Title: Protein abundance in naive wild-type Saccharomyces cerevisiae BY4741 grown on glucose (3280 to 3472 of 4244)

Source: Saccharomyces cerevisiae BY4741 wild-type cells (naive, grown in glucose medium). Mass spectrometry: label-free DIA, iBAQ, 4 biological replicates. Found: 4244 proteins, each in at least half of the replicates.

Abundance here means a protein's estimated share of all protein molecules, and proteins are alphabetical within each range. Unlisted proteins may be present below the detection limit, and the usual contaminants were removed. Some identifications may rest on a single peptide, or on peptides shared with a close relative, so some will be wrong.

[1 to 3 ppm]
  AAR2
  ALG14
  ALY2
  AME1
  APC5
  ARG82
  ASA1
  ASI1
  ATG11
  ATG15
  ATP23
  AVO2
  AVT7
  BRL1
  BTS1
  BUD2
  CAF130
  CDC40
  COG5
  COX2
  COX5A
  CTP1
  CTS2
  CWC21
  DBR1
  DFP1
  DSE4
  EAF1
  EBS1
  EKI1
  ELC1
  ERG28
  EXO1
  FET4
  FHL1
  FMP10
  FPK1
  FUI1
  GAL10
  GAL3
  GEA1
  GIC2
  GID8
  GIP4
  GLD1
  GLE1
  GLG2
  GPI13
  GPI8
  GRS2
  GYP1
  GZF3
  HAP3
  HBT1
  HEF3
  HOS2
  HOS4
  HOT1
  HSU1
  HUA2
  HYM1
  INN1
  INP1
  INP51
  INP52
  IPT1
  ISA2
  IST3
  ISY1
  JNM1
  KEX2
  KIC1
  KIN1
  KIN4
  KSS1
  KTD1
  LAG2
  LEU3
  LRS4
  MBP1
  MCT1
  MDL1
  MDM10
  MDM36
  MET16
  MGA2
  MIG2
  MMP1
  MMT2
  MRL1
  MRP2
  MRPL49
  MSB1
  MSD1
  MSR1
  NCA2
  NGL1
  NIS1
  OGG1
  OPI3
  ORC1
  PAD1
  PEP12
  PEP3
  PEX13
  PEX31
  PFK26
  PFS2
  PIB1
  PRP2
  PSR2
  RAD50
  RAD53
  RAD7
  RGA2
  RGC1
  RKM2
  RKM5
  RNH1
  ROY1
  RPH1
  RPO41
  RRD1
  RRN10
  RRT5
  RTK1
  RTS2
  RTT109
  SBE22
  SEC39
  SEC8
  SED1
  SFL1
  SIR1
  SIT1
  SKG3
  SKN1
  SLU7
  SNA3
  SNP1
  SNU56
  SNX41
  SOK1
  SPS22
  SPT7
  SRB5
  SSU1
  STB1
  STP1
  STR3
  SWC5
  SWP82
  TAF2
  TAF7
  TFC3
  TGL5
  TIM18
  TMN3
  TNA1
  TOR1
  TRS85
  UGO1
  USA1
  VHC1
  VHR1
  VHT1
  VPS36
  VPS41
  VPS68
  VSB1
  WHI5
  YAP1801
  YAT2
  YBP1
  YBR238C
  YBR241C
  YDR222W
  YDR239C
  YHC1
  YHR202W
  YJL181W
  YLF2
  YLL032C
  YLR001C
  YLR108C
  YLR173W
  YML096W
  YNL095C
  YOR289W
  YOR385W
  YPT11
  YSC83
  YSP2